LOC100800510 EF-hand domain-containing protein in Glycine max

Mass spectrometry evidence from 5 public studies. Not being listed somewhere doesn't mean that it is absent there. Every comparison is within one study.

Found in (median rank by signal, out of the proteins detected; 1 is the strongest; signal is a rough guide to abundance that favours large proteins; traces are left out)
• alternative protein food [rank 130 of 4300 (1 study)]
• tempeh (microbial community with Glycine max) [rank 78 of 1100 (1 study)]
• miso (microbial community with Glycine max) [rank 99 of 1200 (1 study)]
• radicle [rank 450 of 3100 (1 study)]
• seed [rank 900 of 3500 (1 study)]
• leaf [rank 2500 of 7200 (1 study)]